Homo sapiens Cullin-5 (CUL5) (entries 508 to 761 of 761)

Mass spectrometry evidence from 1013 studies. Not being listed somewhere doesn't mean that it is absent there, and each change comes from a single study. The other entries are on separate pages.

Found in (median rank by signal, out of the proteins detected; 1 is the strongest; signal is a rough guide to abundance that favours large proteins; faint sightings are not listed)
- visceral adipose tissue: rank 1700 of 2500 (1 study)
- lung tumor: rank 2800 of 6600 (3 studies, 1500 to 4600)
- telencephalic organoids: rank 2700 of 5900 (1 study)
- monocyte-derived mature dendritic cells (Homo sapiens with Human alphaherpesvirus 2): rank 2200 of 3900 (1 study)
- BJ fibroblasts: rank 1700 of 2500 (1 study)
- CD3+ T cells: rank 1900 of 3100 (1 study)
- brown adipocytes: rank 1900 of 3100 (1 study)
- UPMD2 cells: rank 2000 of 3200 (1 study)
- SIG-M5 cells: rank 2700 of 5800 (1 study)
- KG-1 cells: rank 2700 of 6000 (1 study)
- thyroid gland: rank 2300 of 4100 (2 studies)
- regulatory T cells: rank 2000 of 3100 (1 study)
- brain endothelial cells: rank 3300 of 8500 (1 study)
- NCI-H1650 cells: rank 2000 of 3300 (1 study)
- cardiac fibroblasts: rank 2200 of 3900 (1 study)
- EBC-1 cells: rank 3000 of 7100 (1 study)
- Huh7 cells: rank 3100 of 7500 (8 studies, middle half 2600 to 3300)
- diffuse intrinsic pontine glioma cells: rank 2200 of 3800 (1 study)
- DAOY cells: rank 2700 of 5900 (2 studies, 2300 to 3200)
- A549-ACE2 cells (Homo sapiens with Severe acute respiratory syndrome coronavirus 2): rank 2700 of 5700 (3 studies, 1200 to 3100)
- lung adenocarcinoma cells: rank 3000 of 7100 (2 studies, 1700 to 4400)
- occipital artery: rank 2300 of 4200 (1 study)
- epidermis: rank 1800 of 2600 (1 study)
- HEK293 Flp-In cells: rank 3300 of 8400 (1 study)
- primary hepatocytes: rank 2600 of 5400 (2 studies, 2500 to 2800)
- exocrine pancreas: rank 2700 of 5800 (2 studies, 2500 to 3000)
- OCI-AML3 cells: rank 2400 of 4300 (3 studies, 2200 to 2500)
- Huh7 cells (Homo sapiens with Severe acute respiratory syndrome coronavirus 2): rank 2800 of 5900 (2 studies, 2400 to 3100)
- iris: rank 1900 of 2800 (1 study)
- right atrial appendage: rank 2300 of 3900 (1 study)
- olfactory mucosa: rank 2100 of 3300 (1 study)
- cultured adipocytes: rank 2800 of 6000 (1 study)
- MM.1S cells: rank 2900 of 6400 (6 studies, 660 to 3600)
- SD-1 cells: rank 2800 of 5700 (1 study)
- ileum: rank 2200 of 3500 (1 study)
- NCI-H2030 cells: rank 2800 of 5600 (2 studies, 2000 to 3500)
- bone marrow stromal stem cells: rank 2200 of 3700 (1 study)
- NCI-H838 cells: rank 2100 of 3100 (1 study)
- kidney organoids: rank 2400 of 4200 (1 study)
- T cells: rank 2600 of 4800 (4 studies, 1400 to 2900)
- A431 cells: rank 3300 of 7900 (3 studies, 2900 to 4200)
- hepatocytes: rank 2500 of 4500 (5 studies, 2000 to 3100)
- MDA-MB-415 cells: rank 2400 of 4000 (1 study)
- T2 cells: rank 2600 of 4700 (1 study)
- patient-derived glioblastoma cells: rank 2400 of 4100 (1 study)
- N/TERT keratinocytes: rank 2600 of 4700 (1 study)
- OE19 cells: rank 2100 of 3200 (1 study)
- hCMEC/D3 cells: rank 2800 of 5500 (2 studies, 2200 to 3300)
- endometrium: rank 2400 of 4000 (1 study)
- DU145 cells: rank 3000 of 6200 (2 studies, 2300 to 3600)
- teratoma: rank 2200 of 3400 (1 study)
- epidermis of skin equivalent: rank 2300 of 3700 (1 study)
- induced hepatocytes: rank 2900 of 5900 (1 study)
- colon mucosa: rank 2300 of 3700 (4 studies, 1800 to 2600)
- MO3.13 cells: rank 2100 of 3100 (1 study)
- hESC-derived organoids: rank 3300 of 7200 (1 study)
- mature monocyte-derived dendritic cells: rank 2400 of 3800 (1 study)
- pluripotent stem cells: rank 2900 of 5600 (1 study)
- H4 cells: rank 2800 of 5100 (1 study)
- temporal artery: rank 2500 of 4200 (1 study)
- lung microvascular endothelial cells: rank 2600 of 4600 (1 study)
- Expi293F cells: rank 2300 of 3400 (1 study)
- KM12 cells: rank 2900 of 5500 (2 studies, 1200 to 4600)
- AGS cells: rank 2900 of 5300 (3 studies, 2500 to 2900)
- transplanted colon organoids: rank 2700 of 4700 (1 study)
- activated CD4+ T cells: rank 2300 of 3400 (1 study)
- PLB-985 cells: rank 3100 of 5900 (1 study)
- urinary bladder: rank 2700 of 4600 (1 study)
- cholangiocytes: rank 3500 of 7500 (1 study)
- tonsil: rank 2800 of 5000 (1 study)
- bladder cancer cell lines: rank 2800 of 4900 (1 study)
- carotid atherosclerotic plaque: rank 2700 of 4400 (1 study)
- tumor pericytes: rank 3000 of 5600 (1 study)
- adrenal gland: rank 3400 of 6900 (2 studies, 2900 to 3800)
- AMO-1 cells: rank 2900 of 5300 (1 study)
- LUHMES cells: rank 2800 of 4700 (2 studies, 2200 to 3400)
- A549 cells (Homo sapiens with Influenza B virus): rank 3000 of 5300 (1 study)
- OCI-AML5 cells: rank 3200 of 5900 (1 study)
- PeTa cells: rank 2500 of 3700 (1 study)
- U-87 MG cells: rank 3500 of 7400 (3 studies, 1600 to 4700)
- A549 cells (Homo sapiens with Human adenovirus C serotype 5): rank 3100 of 5600 (1 study)
- AC16 cells (Homo sapiens with Severe acute respiratory syndrome coronavirus 2): rank 2800 of 4400 (1 study)
- hepatocyte spheroids: rank 2500 of 3700 (1 study)
- A549-ACE2 cells (Homo sapiens with Severe acute respiratory syndrome-related coronavirus): rank 3200 of 5700 (1 study)
- meibomian gland carcinoma cells: rank 2600 of 3800 (1 study)
- jejunal enteroids: rank 3500 of 6700 (1 study)
- macrophages: rank 2600 of 3900 (1 study)
- HK-2 cells (Homo sapiens with Severe acute respiratory syndrome coronavirus 2): rank 2800 of 4300 (1 study)
- high-grade glioma: rank 2900 of 4600 (1 study)
- CD4+ CAR-T cells: rank 3100 of 5100 (1 study)
- LS174T cells: rank 3400 of 6000 (1 study)
- colorectal tumor: rank 2800 of 4000 (3 studies, 1900 to 3000)
- N/TERT-1 keratinocytes: rank 3600 of 6900 (1 study)
- MelJuSo cells: rank 3600 of 6700 (1 study)
- jejunal enterocytes: rank 3400 of 6200 (1 study)
- BT40 cells: rank 3000 of 4600 (1 study)
- peripheral blood AML blasts: rank 3400 of 5500 (1 study)
- RCC4 cells: rank 3600 of 6300 (1 study)
- H9 embryonic stem cells: rank 3100 of 4600 (1 study)
- K029A cells: rank 3700 of 6600 (1 study)
- colorectal adenoma: rank 3300 of 5200 (2 studies, 3200 to 3400)
- dental pulp stem cells: rank 3000 of 4400 (1 study)
- iPSC-derived cardiomyocyte differentiation culture: rank 3000 of 4400 (1 study)
- subcutaneous adipose tissue: rank 3200 of 4800 (2 studies, 2700 to 3700)
- HepAD38 cells: rank 3100 of 4400 (1 study)
- jejunal mucosa: rank 3800 of 6400 (1 study)
- SCaBER cells: rank 3500 of 5400 (1 study)
- OV81.2 cells: rank 4100 of 7200 (1 study)
- VL-17A cells: rank 3900 of 6100 (1 study)
- CD8+ CAR-T cells: rank 4000 of 6400 (1 study)
- CD4+ T cells: rank 4500 of 7700 (2 studies, 3900 to 5100)
- Flp-In T-REx 293 cells: rank 4700 of 8300 (1 study)
- colon cancer cells: rank 4200 of 6100 (1 study)
- mammary xenograft tumor (Homo sapiens with Mus musculus): rank 5500 of 8100 (1 study)

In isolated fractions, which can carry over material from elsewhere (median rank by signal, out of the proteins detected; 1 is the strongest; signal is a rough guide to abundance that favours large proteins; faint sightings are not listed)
- glioblastoma cells, mitochondria-associated membranes: rank 320 of 7500 (1 study)
- K562 cells, NP-40-soluble fraction: rank 470 of 5400 (1 study)
- PC-3 cells, extracellular vesicles: rank 560 of 3600 (1 study)
- blood plasma, depleted of abundant proteins: rank 480 of 2200 (1 study)
- LNCaP cells, extracellular vesicles: rank 680 of 3800 (1 study)
- spinal cord, synaptoneurosomes: rank 850 of 5500 (1 study)
- white matter, extracellular vesicles: rank 760 of 3500 (1 study)
- cerebral cortex, synaptoneurosomes: rank 980 of 5400 (1 study)
- fibroblasts, nucleus: rank 1200 of 6600 (1 study)
- fibroblasts, nucleus (Homo sapiens with Murine respirovirus): rank 1300 of 6600 (1 study)
- fibroblasts, cytosol: rank 1300 of 6100 (1 study)
- IMR-90 cells, insoluble fraction: rank 1400 of 7300 (1 study)
- fibroblasts, organelles (Homo sapiens with Murine respirovirus): rank 1400 of 6700 (1 study)
- angular gyrus, sarkosyl-insoluble fraction: rank 1100 of 4000 (1 study)
- Huh7 cells, cytoplasm: rank 1300 of 5700 (1 study)
- fibroblasts, cytosol (Homo sapiens with Murine respirovirus): rank 1300 of 5900 (1 study)
- fibroblasts, organelles: rank 1400 of 6700 (1 study)
- metastatic melanoma tissue, extracellular vesicles: rank 1400 of 6000 (1 study)
- bronchial epithelial cells, mucus: rank 1200 of 4000 (1 study)
- engineered vascular tissue, ECM-enriched extract (guanidine): rank 2000 of 7800 (1 study)
- engineered vascular tissue, soluble extract: rank 2200 of 8100 (1 study)

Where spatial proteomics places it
- cytosol (UniProt gives nucleus): U2OS cells, Flp-In 293 cells, HEK293 cells, SGBS adipocytes, SGBS preadipocytes, iNeurons, iPSC-CMs
- cytoplasm (UniProt gives nucleus): MRC-5 cells, fibroblasts, liver
- cytosol, including cytoskeleton (UniProt gives nucleus): HCC827 cells, NCI-H322 cells, U251 cells

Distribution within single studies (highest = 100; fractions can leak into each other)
- HCC1187 cells 100, SK-BR-3 cells 79, BT-549 cells 69, HCC1569 cells 65, down to MCF7 cells 53
- T47D cells 100, BT-20 cells 85, HCC38 cells 73, CAL-51 cells 59, down to MCF7 cells 45
- hepatic stellate cells 100, Kupffer cells 91, liver sinusoidal endothelial cells 73, hepatocytes 32
- foreskin fibroblasts 100, embryoid bodies 64, induced pluripotent stem cells 50
- HT-29 cells 100, RKO cells 96, induced pluripotent stem cells 57
- REH cells cell surface 100, TOM-1 cells cell surface 40, BEL-1 cells cell surface 36, SEM cells cell surface 36, down to RS4;11 cells cell surface 16
- ME-1 cells 100, KG-1a cells 78, SET-2 cells 55, MM6 cells 55, down to OCI-AML5 cells 24
- ALL-PO cells 100, COG-LL-394h cells 84, TMD5 cells 77, MOLT-14 cells 77, down to MHH-CALL-3 cells 55
- COR-L24 cells 100, SU.86.86 cells 64, TT cells 55, KYSE-270 cells 33
- iPSC-derived endothelial cells 100, HUVEC 90, induced pluripotent stem cells 29
- fractions of trophectoderm stem cells: extracellular vesicles 100, nanovesicles 25, whole 21
- SNU-182 cells 100, HepG2 cells 68, HLE cells 55, HuH-1 cells 51, down to Hep3B cells 34
- NCI-H1975 cells 100, K562 cells 77, BLM cells 74, LPS141 cells 64, down to Jurkat cells 36
- Panc 10.05 cells 100, PANC-1 cells 83, SW1990 cells 58, MIA PaCa-2 cells 55, down to AsPC-1 cells 40
- GIN28 cells membranes 100, astrocytes membranes 97, GIN31 cells membranes 88, GIN8 cells membranes 22
- KURAMOCHI cells 100, OVSAHO cells 93, SK-OV-3 cells 84, JHOC-5 cells 80, down to ES-2 cells 40
- red blood cells 100, bone marrow reticulocytes 42, reticulocytes 41
- fractions of neural stem cells: cytosol 100, whole 80, nucleus 42
- fractions of HEK293T cells: whole 100, microsomes 71, REEP5-positive ER membrane vesicles 55

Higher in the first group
- 22Rv1 prostate cancer cells vs benign RWPE-1 cells, both in MEM [human 22Rv1 prostate cancer cells vs human RWPE-1 benign prostate epithelial cells]: 1.7-fold (n=3)
- day 43 vs day 0 of differentiation [human cerebral organoids derived from stem cells]: 1.5-fold (n=4)
- day 70 vs day 0 of differentiation [human cerebral organoids derived from stem cells]: 1.7-fold (n=4)
- day 120 vs day 0 of differentiation [human cerebral organoids derived from stem cells]: 1.8-fold (n=4)
- cortical organoids (IDMA medium) vs undifferentiated iPSCs [10-week cortical organoids differentiated from human induced pluripotent stem cells vs human induced pluripotent stem cells (UCLiOO017-A-1 line)]: 3.2-fold (n=3)
- cortical organoids (BrainPhys medium) vs undifferentiated iPSCs [10-week cortical organoids differentiated from human induced pluripotent stem cells vs human induced pluripotent stem cells (UCLiOO017-A-1 line)]: 1.9-fold (n=3)
- FBL knockdown vs scrambled control, 96 h [cultured human cells]: 1.3-fold (n=3)
- 30 days of differentiation vs undifferentiated stem cells [human neocortex-derived neuroepithelial stem cell cultures]: 1.7-fold (n=3)
- 60 days of differentiation vs undifferentiated stem cells [human neocortex-derived neuroepithelial stem cell cultures]: 2.1-fold (n=3)
- 90 days of differentiation vs undifferentiated stem cells [human neocortex-derived neuroepithelial stem cell cultures]: 2.2-fold (n=3)
- 120 days of differentiation vs undifferentiated stem cells [human neocortex-derived neuroepithelial stem cell cultures]: 2.3-fold (n=2)
- embryoid body differentiation vs undifferentiated stem cells [embryoid bodies differentiated from human H9 embryonic stem cells vs human H9 embryonic stem cells]: 1.4-fold (n=3)
- embryoid body differentiation vs undifferentiated stem cells [embryoid bodies differentiated from human HS980 embryonic stem cells vs human HS980 embryonic stem cells]: 1.5-fold (n=3)
- gefitinib-resistant HCC827/GR vs parental HCC827 [human HCC827 lung adenocarcinoma cells]: 1.6-fold (n=3)
- AIFM1 knockout vs wild type [AIFM1 complex size-exclusion fractions (100-200 kDa) of lysates from human HEK293T cells]: quantified only in AIFM1 KO (n=4)
- 10-fold excess cysteine vs complete medium (24 h) [human HEK293T cells]: 1.6-fold (n=4)
- HNF4A DNA-binding domain deletion vs wild type, at day 9 [hepatic progenitor cells (day 9 of differentiation) derived from human embryonic stem cells]: 1.6-fold (n=4)
- HNF4A DNA-binding domain deletion vs wild type, at day 16 [immature hepatocytes (day 16 of differentiation) derived from human embryonic stem cells]: 1.8-fold (n=4)
- miR-940 overexpression vs control pre-miR transfection [human HT-1080 fibrosarcoma cells]: 1.7-fold (n=4)
- 25 µM mitragynine (24 h) vs DMSO vehicle [human HT-29 colorectal adenocarcinoma cells]: 1.8-fold (n=5)
- ionizing radiation-induced senescence vs proliferating cells [human hTERT RPE-1 retinal pigment epithelial cells]: 1.5-fold (n=4)
- Inflachromene (5 days) vs untreated [proliferative early-passage human IMR90 lung fibroblasts]: 1.5-fold (n=3)
- induced hepatocytes vs iPSCs, both control [induced hepatocytes differentiated from human iPSCs in culture vs human induced pluripotent stem cells]: 1.8-fold (n=5)
- Ngn2-induced neurons (18 days) vs hiPSCs [human hiPSC-derived Ngn2-induced neurons vs human hiPSCs]: 5.4-fold (n=2)
- day 2 vs day 0 of neuronal differentiation [H9 human embryonic stem cells differentiating into induced neurons by NGN2 induction]: 1.7-fold (n=2)
- day 4 vs day 0 of neuronal differentiation [H9 human embryonic stem cells differentiating into induced neurons by NGN2 induction]: 2.2-fold (n=2)
- day 6 vs day 0 of neuronal differentiation [H9 human embryonic stem cells differentiating into induced neurons by NGN2 induction]: 2.5-fold (n=2)
- day 8 vs day 0 of neuronal differentiation [H9 human embryonic stem cells differentiating into induced neurons by NGN2 induction]: 2.7-fold (n=2); this study has 2 more such comparisons
- 9 days of differentiation vs undifferentiated iPSCs [human iPSC-derived NGN2-induced glial-free excitatory neurons (igNeurons) differentiated from iPSCs]: 2.8-fold (n=3)
- day 40 neurons vs undifferentiated iPSCs [human iPSC-derived NGN2-induced glial-free excitatory neurons (igNeurons) differentiated from iPSCs]: 3.1-fold (n=3)
- day 7 of neuronal induction vs undifferentiated iPSCs [human iPSC-derived cells carrying doxycycline-inducible NGN2, cultured feeder-free]: 2.7-fold (n=3)
- day 14 of neuronal induction vs undifferentiated iPSCs [human iPSC-derived cells carrying doxycycline-inducible NGN2, cultured feeder-free]: 2.3-fold (n=3)
- day 60 vs day 5 of maturation, cTnC D65A mutant [human iPSC-derived cardiomyocytes]: 2.1-fold (n=3)
- iPSC-derived endothelial cells (day 21) vs undifferentiated iPSCs [human iPSC-derived endothelial cells vs human induced pluripotent stem cells]: 3.2-fold (n=3)
- day 17 of differentiation vs day 0 [human induced pluripotent stem cells differentiated into keratinocytes in culture]: 2-fold (n=5)
- day 3 of neuronal differentiation vs undifferentiated iPSCs [human KOLF2.1J iPSCs differentiated into neurons in culture]: 1.9-fold (n=5)
- day 7 of neuronal differentiation vs undifferentiated iPSCs [human KOLF2.1J iPSCs differentiated into neurons in culture]: 2.6-fold (n=5)
- day 10 of neuronal differentiation vs undifferentiated iPSCs [human KOLF2.1J iPSCs differentiated into neurons in culture]: 3.3-fold (n=5)
- day 14 of neuronal differentiation vs undifferentiated iPSCs [human KOLF2.1J iPSCs differentiated into neurons in culture]: 3.5-fold (n=5); this study has 2 more such comparisons
- day 3 vs day 0 of doxycycline-induced NGN3 differentiation [human NGN3-inducible iPSC-derived neurons (NGN3m line) differentiated in culture]: 1.5-fold (n=3)
- chromophobe renal cell carcinoma tumour vs adjacent healthy kidney tissue [adjacent non-tumour kidney tissue from patients with chromophobe renal cell carcinoma]: 4.8-fold (n=10)
- differentiation day 2 (48 h) vs proliferating myoblasts (day -1) [immortalized human KM155C25 skeletal muscle satellite cells]: 1.3-fold (n=3)
- differentiation day 3 (72 h) vs proliferating myoblasts (day -1) [immortalized human KM155C25 skeletal muscle satellite cells]: 1.6-fold (n=3)
- differentiation day 4 (96 h) vs proliferating myoblasts (day -1) [immortalized human KM155C25 skeletal muscle satellite cells]: 1.8-fold (n=3)
- lymphocyte-rich hepatocellular carcinoma vs adjacent normal tissue [formalin-fixed paraffin-embedded liver tissue from patients with hepatocellular carcinoma]: 3.3-fold (n=13)
- LNCaP prostate cancer cells vs benign RWPE-1 cells, both in MEM [human LNCaP prostate cancer cells vs human RWPE-1 benign prostate epithelial cells]: 2-fold (n=3)
- day 15 of differentiation vs day 0, wild type [human LUHMES cells differentiated towards neurons in culture]: 2.1-fold (n=3)
- STARD7 shRNA knockdown vs control shRNA [human MCF7 breast cancer cells]: 1.9-fold (n=3)
- 5 uM brequinar (7 days) vs DMSO [human PaTu-8902 pancreatic cancer cells]: 1.4-fold (n=3)
- PC3 prostate cancer cells vs benign RWPE-1 cells, both in MEM [human PC3 prostate cancer cells vs human RWPE-1 benign prostate epithelial cells]: 1.8-fold (n=3)
- erythrocytes vs circulating reticulocytes [human erythrocytes isolated from peripheral blood vs human circulating reticulocytes isolated from peripheral blood]: 2.5-fold (n=4)
- day 3 vs day 0 of neuronal induction, 2D culture [human ReNcell neural stem cells differentiated into neurons]: 1.5-fold (n=2)
- day 8 vs day 0 of neuronal induction, 2D culture [human ReNcell neural stem cells differentiated into neurons]: 1.8-fold (n=2)
- day 18 vs day 0 of neuronal induction, 2D culture [human ReNcell neural stem cells differentiated into neurons]: 1.7-fold (n=2)
- 8 days vs 0 min of differentiation [human pluripotent stem cells differentiating into cerebral organoids]: 1.4-fold (n=4)

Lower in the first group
- EBV infection (4 days) vs uninfected [primary B cells isolated from human peripheral blood and cultured]: 1.7-fold (n=3)
- EBV infection (7 days) vs uninfected [primary B cells isolated from human peripheral blood and cultured]: 1.7-fold (n=3)
- EBV infection (14 days) vs uninfected [primary B cells isolated from human peripheral blood and cultured]: 1.6-fold (n=3)
- EBV infection (28 days) vs uninfected [primary B cells isolated from human peripheral blood and cultured]: 1.6-fold (n=3)
- BT-549 triple-negative breast cancer cells vs non-tumorigenic MCF-10A cells [human BT-549 breast cancer cells vs human MCF-10A breast epithelial cells]: 1.7-fold (n=9)
- high-dose deoxynivalenol vs DMSO vehicle [differentiated human HepaRG hepatocyte-like cells]: quantified only in DMSO control (n=4)
- LYN knockout vs wild type [secreted proteins in serum-free conditioned medium of human HS-5 bone marrow stromal cells]: quantified only in LYN WT (n=3)
- signet ring carcinoma cells vs non-cancerous epithelial cells [laser-microdissected cells from formalin-fixed prostate tissue of a patient with signet ring cell carcinoma]: 1.9-fold (n=3)

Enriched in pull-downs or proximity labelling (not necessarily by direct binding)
- FLAG-SPSB1 pull-down vs empty vector pull-down [anti-FLAG pull-downs from human 293FT cells]: quantified only in SPSB1 bait (n=4)
- APEX2-ILK induced vs not induced [streptavidin pull-downs of BN2-labeled proteins from human cells with doxycycline-inducible APEX2-ILK]: 2.1-fold (n=3)
- wild-type envelope pull-down vs control pull-down [anti-FLAG pull-downs from human HaCaT keratinocytes expressing FLAG-tagged dengue virus envelope protein]: quantified only in HaCaT WT E (n=3)
- E273T envelope pull-down vs control pull-down [anti-FLAG pull-downs from human HaCaT keratinocytes expressing FLAG-tagged dengue virus envelope protein]: quantified only in HaCaT E273T (n=3)
- YAP1 antibody IP in parental cells vs YAP1 antibody IP in YAP1 knockout cells [endogenous immunopurifications from human HEK293A cells]: 2.1-fold (n=3)
- TwinStrep-AMPK alpha1 pull-down vs vector control pull-down [Strep affinity pull-downs from human HEK293T cells]: 4.7-fold (n=3)
- CEP70 CC1-2 fragment pull-down vs RAF1 control pull-down [anti-FLAG pull-downs from human HEK293T cells transfected with N-terminal Strep-Flag-tagged constructs]: 5.9-fold (n=6)
- FLAG-STREP-Elongin-C/MYC-Elongin-B pull-down vs FLAG-STREP empty vector pull-down [anti-FLAG/STREP affinity purifications from human HEK293T cells]: 11-fold (n=3)
- mouse anti-ITM2B pull-down vs mouse IgG control [anti-ITM2B immunoprecipitates from post-mortem human retina]: 21-fold (n=3, technical repeats)

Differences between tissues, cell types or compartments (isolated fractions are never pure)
- density fraction 4 (endo-lysosomal-enriched EVs) vs fraction 1 (plasma membrane-enriched EVs) [extracellular vesicles isolated by density gradient from postmortem brain tissue of individuals with Alzheimer's disease]: 1.7-fold lower (n=8)
- density fraction 8 vs fraction 1 [extracellular vesicles isolated by density gradient from postmortem brain tissue of individuals with Alzheimer's disease]: 2-fold lower (n=5)
- nucleus vs cytosol, resting cells [Homo sapiens CD4+ T cells]: 3.8-fold lower (n=3)
- membrane/organelle fraction vs cytosol, resting cells [Homo sapiens CD4+ T cells]: 2.2-fold lower (n=3)
- isolated cerebral vessels vs bulk cortical tissue [cortical brain tissue of healthy adult humans]: 2.5-fold lower (n=4)
- fibroblasts vs iPSCs [Homo sapiens]: 1.8-fold higher (n=3)
- HCT116 vs HCT15 cells, both with BSA vehicle [Homo sapiens]: 1.9-fold lower (n=6)
- microsomes vs cell lysate [human HEK293T cells expressing cleavable epitope-tagged REEP5]: 1.4-fold lower (n=3)
- hepatic stellate cells vs hepatocytes [Homo sapiens]: 3-fold higher (n=3)
- HepG2 cells vs PH5CH hepatocytes [Homo sapiens]: 1.8-fold higher (n=3)
- HT-29 cells vs iPSCs [Homo sapiens]: 1.8-fold higher (n=3)
- HUVECs vs iPSCs [Homo sapiens]: 2.5-fold higher (n=3)
- 100,000 g pellet vs 10,000 g pellet [extracellular vesicles from conditioned medium of human Jurkat cells]: 1.6-fold higher (n=3)
- KURAMOCHI vs NIHOVCAR3 cells [Homo sapiens]: 2.2-fold higher (n=6)
- KURAMOCHI vs CAOV3 cells [Homo sapiens]: 1.8-fold higher (n=6)
- liver sinusoidal endothelial cells vs hepatocytes [Homo sapiens]: 2.3-fold higher (n=3)
- nucleus vs whole cell input [human neural stem cells]: 1.7-fold lower (n=4)
- nucleus vs cytosol [human neural stem cells]: 2.2-fold lower (n=4)
- RKO cells vs iPSCs [Homo sapiens]: 1.7-fold higher (n=3)
- small extracellular vesicles vs cell lysate [human SW620 colorectal cancer cells]: quantified only in SW620 sEV (n=3)
- large extracellular vesicles vs cell lysate [human SW620 colorectal cancer cells]: quantified only in SW620 lEV (n=3)
- small membrane-bound remnants vs cell lysate [human SW620 colorectal cancer cells]: quantified only in SW620 sMB-R (n=3)
- extracellular vesicles vs whole cell lysate [Homo sapiens trophectoderm stem cells]: 4.8-fold higher (n=6)

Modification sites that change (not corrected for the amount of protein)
- K724 ubiquitylation (GlyGly on lysine) (Q93034): atrial fibrillation vs sinus rhythm [left atrial appendage tissue of patients undergoing cardiac valve surgery]: 1.6-fold higher (n=3)